A0A1L1RMI5, Death inducer-obliterator 1 in Gallus gallus

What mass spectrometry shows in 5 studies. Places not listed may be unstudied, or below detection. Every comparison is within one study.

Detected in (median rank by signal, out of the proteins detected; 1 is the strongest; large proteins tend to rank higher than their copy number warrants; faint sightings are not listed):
- bursa of Fabricius (Gallus gallus with Reticuloendotheliosis virus); rank 880 of 5600 (1 study)
- DT40 cells; rank 1700 of 6100 (1 study)
- midbrain; rank 3600 of 5800 (1 study)
- chondrogenic micromass culture; rank 3700 of 5900 (1 study)

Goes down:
- chondrogenic micromass cultures from chicken embryonic limb bud chondroprogenitor cells | day 15 vs day 1 of chondrogenic culture | 2.6-fold (n=3)

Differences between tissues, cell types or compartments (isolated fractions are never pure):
- Gallus gallus embryo cells | migrasomes (collagen) vs cell body | 2-fold lower (n=3)
- Gallus gallus embryo cells | migrasomes (trypsin) vs cell body | 1.7-fold lower (n=2)